dkgA Methylglyoxal reductase DkgA in Yersinia pestis

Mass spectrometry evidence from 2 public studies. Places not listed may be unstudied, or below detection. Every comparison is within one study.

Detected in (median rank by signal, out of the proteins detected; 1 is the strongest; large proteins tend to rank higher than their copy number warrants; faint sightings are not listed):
- cultured cells — rank 350 of 1600 (1 study)
- flea proventriculus (Yersinia pestis with Xenopsylla cheopis) — rank 520 of 1300 (1 study)

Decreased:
- hdfR deletion vs wild type, grown at 37 °C [Yersinia pestis KIM10+ grown in LB broth at 37 °C to mid-exponential phase]: 2x (n=5)